== Effect of ZY19489 on metabolites of Plasmodium falciparum 3D7 infected red blood cells ==

Red blood cells infected with trophozoite-stage P. falciparum 3D7 were enriched magnetically and exposed for 2.5 hours to ten times the IC50 of ZY19489, an experimental antimalarial. They were compared with untreated cells. Low-grade resistance to ZY19489 has been linked to a mutation in the chloroquine resistance transporter PfCRT, which sits in the membrane of the digestive vacuole.

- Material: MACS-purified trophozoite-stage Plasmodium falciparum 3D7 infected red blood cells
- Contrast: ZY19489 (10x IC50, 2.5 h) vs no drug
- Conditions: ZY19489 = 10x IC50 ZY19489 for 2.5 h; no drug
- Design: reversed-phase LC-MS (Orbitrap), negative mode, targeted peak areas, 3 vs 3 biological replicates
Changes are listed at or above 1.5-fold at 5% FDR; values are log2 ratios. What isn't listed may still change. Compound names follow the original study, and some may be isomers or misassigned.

Of 150 compounds compared, 5 were higher and 11 lower in “ZY19489” than in “no drug”.

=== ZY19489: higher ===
Cystine: +2.2; dUMP: +2.1; myo-Inositol: +1.6; Pyridoxine: +0.8; Indole: +0.7.

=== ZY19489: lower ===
Val-Asp-Pro-Val-Asn-Phe: -3.0; Ile-Asp-Ser: -2.5; His-Val-Asp-Asp: -2.3; Pro-Val-Asn-Phe: -2.2; Asp-Leu-His: -2.1; Asp-Leu-Ser: -1.5; Glutathione: -1.5; Pro-Glu-Glu-Lys: -1.2; Pro-Glu: -0.8; Pro-Asp: -0.7; Pro-Glu-Glu: -0.7.

Most of the decreases are short peptides, such as Val-Asp-Pro-Val-Asn-Phe and Ile-Asp-Ser, that are thought to arise from hemoglobin digestion in the food vacuole. This points to reduced hemoglobin breakdown. Glutathione is also lower, and the rises in dUMP and myo-inositol are partly shared with atovaquone treatment.